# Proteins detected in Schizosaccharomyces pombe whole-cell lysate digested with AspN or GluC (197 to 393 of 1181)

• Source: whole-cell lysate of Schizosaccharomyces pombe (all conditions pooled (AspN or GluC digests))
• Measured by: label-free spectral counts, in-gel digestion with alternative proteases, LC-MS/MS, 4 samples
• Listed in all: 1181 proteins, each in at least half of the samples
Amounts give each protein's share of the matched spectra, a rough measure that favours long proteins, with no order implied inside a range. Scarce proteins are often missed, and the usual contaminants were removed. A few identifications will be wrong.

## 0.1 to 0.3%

| gene | accession | protein name |
| --- | --- | --- |
| arg5 | O60060 | Carbamoyl phosphate synthase arginine-specific small chain |
| aro1 | Q9P7R0 | Pentafunctional AROM polypeptide |
| aru1 | Q10066 | Arginase |
| but2 | P87167 | Uba3-binding protein but2 |
| cam1 | P05933 | Calmodulin |
| cap1 | P36621 | Adenylyl cyclase-associated protein |
| cct3 | O74341 | T-complex protein 1 subunit gamma |
| cdc22 | P36602 | Ribonucleoside-diphosphate reductase large chain |
| cdc37 | O94740 | Hsp90 co-chaperone Cdc37 |
| cit1 | Q10306 | Probable citrate synthase, mitochondrial |
| cta1 | P55306 | Catalase |
| dbp2 | P24782 | ATP-dependent RNA helicase dbp2 |
| dld1 | O00087 | Dihydrolipoyl dehydrogenase, mitochondrial |
| erg10 | Q9UQW6 | Acetyl-CoA acetyltransferase |
| frs2 | O42870 | Phenylalanine--tRNA ligase alpha subunit |
| gas1 | Q9P378 | 1,3-beta-glucanosyltransferase gas1 |
| gas2 | Q9USU5 | 1,3-beta-glucanosyltransferase gas2 |
| gcv2 | Q09785 | Putative glycine dehydrogenase (decarboxylating), mitochondrial |
| gcv3 | Q9HDV9 | Putative glycine cleavage system H protein, mitochondrial |
| gua2 | Q9P772 | GMP synthase [glutamine-hydrolyzing] |
| his1 | P40373 | ATP phosphoribosyltransferase |
| hob1 | O74352 | Protein hob1 |
| hom2 | P78780 | Aspartate-semialdehyde dehydrogenase |
| hsp10 | O59804 | 10 kDa heat shock protein, mitochondrial |
| ilv1 | P36620 | Acetolactate synthase, mitochondrial |
| imp1 | O94374 | Importin subunit alpha-2 |
| kap123 | O60100 | Probable importin subunit beta-4 |
| kap95 | O13864 | Importin subunit beta-1 |
| lcf1 | O60135 | Long-chain-fatty-acid--CoA ligase 1 |
| met14 | Q9P7G9 | Adenylyl-sulfate kinase |
| mts2 | P36612 | 26S proteasome regulatory subunit 4 homolog |
| p23fy | Q10344 | Translationally-controlled tumor protein homolog |
| pda1 | Q10489 | Pyruvate dehydrogenase E1 component subunit alpha, mitochondrial |
| pho2 | Q00472 | 4-nitrophenylphosphatase |
| plb1 | P78854 | Lysophospholipase 1 |
| pmi40 | O43014 | Mannose-6-phosphate isomerase |
| ppi1 | P18253 | Peptidyl-prolyl cis-trans isomerase |
| ptc3 | Q09173 | Protein phosphatase 2C homolog 3 |
| rhp23 | O74803 | UV excision repair protein rhp23 |
| rpl1201 | P0CT83 | Large ribosomal subunit protein uL11A |
| rpl1901 | P05734 | Large ribosomal subunit protein eL19A |
| rpl702 | P25457 | Large ribosomal subunit protein uL30B |
| rpn2 | O74762 | 26S proteasome regulatory subunit rpn2 |
| rpn6 | Q9P7S2 | Probable 26S proteasome regulatory subunit rpn6 |
| rpp201 | P08094 | Large ribosomal subunit protein P2A |
| rps001 | Q9Y7L8 | Small ribosomal subunit protein uS2A |
| rps1002 | O13614 | Small ribosomal subunit protein eS10B |
| rps1701 | O42984 | Small ribosomal subunit protein eS17A |
| sec21 | P87140 | Probable coatomer subunit gamma |
| smi1 | O14362 | Cell wall biosynthesis/cell cycle regulator smi1 |
| sod1 | P28758 | Superoxide dismutase [Cu-Zn] |
| SPAC1F12.07 | Q10349 | Putative phosphoserine aminotransferase |
| SPAC24H6.10c | Q09755 | Putative phospho-2-dehydro-3-deoxyheptonate aldolase |
| SPAC27E2.03c | O13998 | Obg-like ATPase 1 |
| SPAC30C2.04 | Q9P6K7 | tRNA-aminoacylation cofactor arc1 |
| SPAC56E4.03 | O14192 | Aromatic amino acid aminotransferase C56E4.03 |
| SPBC12C2.07c | Q09741 | Spermidine synthase |
| SPBC215.11c | O94315 | Uncharacterized oxidoreductase C215.11c |
| SPBC28F2.11 | Q9USU7 | HMG box-containing protein C28F2.11 |
| SPBC713.09 | Q9C1W6 | Uncharacterized protein C713.09 |
| srp1 | Q10193 | Pre-mRNA-splicing factor srp1 |
| tif212 | P56329 | Probable eukaryotic translation initiation factor 2 subunit beta |
| tom70 | O14217 | Probable mitochondrial import receptor subunit tom70 |
| tpp2 | Q9UT05 | Tripeptidyl-peptidase 2 homolog |
| trp1 | Q92370 | Multifunctional tryptophan biosynthesis protein |
| uap56 | O13792 | ATP-dependent RNA helicase uap56 |
| ura7 | O42644 | CTP synthase |
| zpr1 | O13724 | Zinc finger chaperone zpr1 |

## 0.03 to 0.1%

| symbol | accession | name |
| --- | --- | --- |
| act2 | P32390 | Actin-related protein 3 |
| ade2 | Q02787 | Adenylosuccinate synthetase |
| ade7 | Q9UUB4 | Phosphoribosylaminoimidazole-succinocarboxamide synthase |
| ado1 | P78825 | Adenosine kinase |
| anp1 | O74745 | Mannan polymerase II complex anp1 subunit |
| app1 | Q9P7E8 | Protein app1 |
| arf1 | P36579 | ADP-ribosylation factor 1 |
| argx | P50514 | Probable argininosuccinate lyase |
| bfr1 | P41820 | Brefeldin A resistance protein |
| bgs4 | O74475 | 1,3-beta-glucan synthase component bgs4 |
| cct2 | Q10147 | Probable T-complex protein 1 subunit beta |
| cct4 | P50999 | T-complex protein 1 subunit delta |
| cct5 | Q9UTM4 | T-complex protein 1 subunit epsilon |
| cct6 | O94515 | T-complex protein 1 subunit zeta |
| cct7 | P87153 | Probable T-complex protein 1 subunit eta |
| cct8 | P78921 | Probable T-complex protein 1 subunit theta |
| cdb4 | Q09184 | Curved DNA-binding protein |
| cta4 | O14072 | Endoplasmic reticulum transmembrane helix translocase |
| cyp4 | O94273 | Peptidyl-prolyl cis-trans isomerase B |
| cys2 | Q10341 | Serine O-succinyltransferase |
| dbp5 | Q09747 | ATP-dependent RNA helicase dbp5 |
| def1 | O43024 | RNA polymerase II degradation factor 1 |
| dps1 | O74407 | Aspartate--tRNA ligase, cytoplasmic |
| eif3h | Q9UT48 | Eukaryotic translation initiation factor 3 subunit H |
| fma1 | O59730 | Methionine aminopeptidase 1 |
| fps1 | O14230 | Farnesyl pyrophosphate synthase |
| fum1 | O94552 | Fumarate hydratase, mitochondrial |
| gar2 | P41891 | Protein gar2 |
| gas5 | O13692 | 1,3-beta-glucanosyltransferase gas5 |
| glo2 | Q9UT36 | Probable hydroxyacylglutathione hydrolase glo2 |
| gly1 | O13940 | Probable low-specificity L-threonine aldolase |
| gpd2 | Q09845 | Glycerol-3-phosphate dehydrogenase [NAD(+)] 2 |
| gst2 | O59827 | Glutathione S-transferase 2 |
| hem13 | Q9UTE2 | Probable oxygen-dependent coproporphyrinogen-III oxidase |
| his4 | O94303 | Imidazole glycerol phosphate synthase hisHF |
| hmt2 | O94284 | Sulfide:quinone oxidoreductase, mitochondrial |
| hnt1 | O94586 | Adenosine 5'-monophosphoramidase hnt1 |
| hob3 | Q9UUM7 | Protein hob3 |
| hsp9 | P50519 | Heat shock protein hsp9 |
| htb1 | P04913 | Histone H2B-alpha |
| idp1 | O14254 | Probable isocitrate dehydrogenase [NADP], mitochondrial |
| kgd2 | O94681 | Probable dihydrolipoyllysine-residue succinyltransferase component of 2-oxoglutarate dehydrogenase complex, mitochondrial |
| lia1 | Q9P6K9 | Deoxyhypusine hydroxylase |
| MDH1 | Q9Y7R8 | Malate dehydrogenase, mitochondrial |
| mgl1 | O94305 | Putative monoglyceride lipase |
| mpd2 | O36025 | GYF domain-containing protein mpd2 |
| mpg1 | O74484 | Mannose-1-phosphate guanyltransferase |
| myo1 | Q9Y7Z8 | Myosin-1 |
| nat1 | O74985 | N-terminal acetyltransferase A complex subunit nat1 |
| nda3 | P05219 | Tubulin beta chain |
| nog1 | O94659 | Probable nucleolar GTP-binding protein 1 |
| nxt3 | O94260 | Putative G3BP-like protein |
| paa1 | Q9UT08 | Protein phosphatase PP2A regulatory subunit A |
| pan1 | Q10172 | Actin cytoskeleton-regulatory complex protein pan1 |
| pgr1 | P78965 | Glutathione reductase |
| pmp20 | O14313 | Peroxisomal membrane associated protein 20 |
| por1 | Q9P544 | Non-selective voltage-gated ion channel |
| pre6 | Q10329 | Probable proteasome subunit alpha type-4 |
| pro3 | Q9P7Y7 | Pyrroline-5-carboxylate reductase |
| pup2 | Q9UT97 | Probable proteasome subunit alpha type-5 |
| qcr1 | Q9P7X1 | Probable mitochondrial-processing peptidase subunit beta |
| qcr6 | O42932 | Cytochrome b-c1 complex subunit 6 |
| rad25 | P42657 | Checkpoint signal transducer rad25 |
| rho1 | Q09914 | GTP-binding protein rho1 |
| rli1 | O60102 | Translation initiation factor rli1 |
| rna1 | P41391 | Ran GTPase-activating protein 1 |
| rpa1 | P15398 | DNA-directed RNA polymerase I subunit rpa1 |
| rpl101 | O74836 | Large ribosomal subunit protein uL1B |
| rpl1101 | P0CT77 | Large ribosomal subunit protein uL5A |
| rpl31 | Q9URX6 | Large ribosomal subunit protein eL31 |
| rpl8 | O13672 | Large ribosomal subunit protein eL8 |
| rpl901 | Q10232 | Large ribosomal subunit protein uL6A |
| rpn7 | Q10335 | 26S proteasome regulatory subunit rpn7 |
| rpp0 | O74864 | Large ribosomal subunit protein uL10 |
| rpp102 | P17477 | Large ribosomal subunit protein P1B |
| rpp203 | O14317 | Large ribosomal subunit protein P2C |
| rps1001 | O14112 | Small ribosomal subunit protein eS10A |
| rps2 | O74892 | Small ribosomal subunit protein uS5 |
| rps21 | P05764 | Small ribosomal subunit protein eS21 |
| rps601 | P05752 | Small ribosomal subunit protein eS6A |
| rpt1 | O42931 | 26S proteasome regulatory subunit 7 homolog |
| rrb1 | Q9P783 | Ribosome assembly protein rrb1 |
| rtn1 | P53694 | Reticulon-like protein 1 |
| sap1 | P40847 | Switch-activating protein 1 |
| sec26 | Q9UUF7 | Coatomer subunit beta |
| sec27 | O42937 | Probable coatomer subunit beta' |
| sey1 | Q9UTE0 | Protein sey1 |
| shm2 | Q10104 | Serine hydroxymethyltransferase, mitochondrial |
| snd1 | Q9Y7U7 | Staphylococcal nuclease domain-containing protein 1 |
| SPAC17H9.14c | O13811 | Protein disulfide-isomerase C17H9.14c |
| SPAC19G12.09 | O13848 | NAD/NADP-dependent indole-3-acetaldehyde reductase |
| SPAC1F5.06 | Q10061 | Heat shock protein 70 homolog lhs1 |
| SPAC20G8.04c | P87111 | Probable electron transfer flavoprotein-ubiquinone oxidoreductase, mitochondrial |
| SPAC22G7.01c | Q09795 | Uncharacterized peptidase C22G7.01c |
| SPAC27D7.06 | P78790 | Probable electron transfer flavoprotein subunit alpha, mitochondrial |
| SPAC29E6.06c | Q09860 | Probable cysteine--tRNA ligase |
| SPAC6G10.04c | O14250 | Probable proteasome subunit alpha type-6 |
| SPAC6G10.09 | O14255 | Probable mannosyl-oligosaccharide glucosidase |
| SPBC16H5.12c | O42947 | Uncharacterized protein C16H5.12c |
| SPBC18E5.07 | O94497 | Uncharacterized serine-rich protein C18E5.07 |
| SPBC2F12.05c | O14340 | Oxysterol-binding protein homolog C2F12.05c |
| SPBC30D10.05c | O14351 | Uncharacterized oxidoreductase C30D10.05c |
| SPBC646.16 | O94517 | Probable proteasome subunit alpha type-1 |
| SPBC713.03 | Q9C1X2 | Putative D-lactate dehydrogenase C713.03, mitochondrial |
| SPBC800.10c | Q9HGL2 | Uncharacterized calcium-binding protein C800.10c |
| SPBPJ4664.04 | Q96WV5 | Putative coatomer subunit alpha |
| SPCC1840.05c | O74478 | Probable phosphoribomutase |
| SPCC23B6.01c | Q9UUA1 | Oxysterol-binding protein homolog C23B6.01c |
| SPCC825.01 | Q9USH9 | Uncharacterized ABC transporter ATP-binding protein C825.01 |
| spt16 | O94267 | FACT complex subunit spt16 |
| ssa1 | Q10265 | Probable heat shock protein ssa1 |
| ste13 | Q09181 | Putative ATP-dependent RNA helicase ste13 |
| sup45 | P79063 | Eukaryotic peptide chain release factor subunit 1 |
| tif11 | P55877 | Eukaryotic translation initiation factor 1A |
| tif211 | P56286 | Eukaryotic translation initiation factor 2 subunit alpha |
| tif35 | P78795 | Eukaryotic translation initiation factor 3 subunit G |
| tif51b | Q9UST4 | Eukaryotic translation initiation factor 5A-2 |
| tif6 | O94476 | Eukaryotic translation initiation factor 6 |
| tom22 | O13813 | Mitochondrial import receptor subunit tom22 |
| tom40 | O13656 | Probable mitochondrial import receptor subunit tom40 |
| trx1 | O14463 | Thioredoxin-1 |
| tub1 | P04689 | Tubulin alpha-2 chain |
| tys1 | O14055 | Tyrosine--tRNA ligase, cytoplasmic |
| ubc4 | P46595 | Ubiquitin-conjugating enzyme E2 4 |
| ubp12 | O60079 | Probable ubiquitin carboxyl-terminal hydrolase 12 |
| ubp15 | Q9UTT1 | Ubiquitin carboxyl-terminal hydrolase 15 |
| vma2 | P31411 | V-type proton ATPase subunit B |
| vma4 | O13687 | V-type proton ATPase subunit E |
| wos2 | Q11118 | Protein wos2 |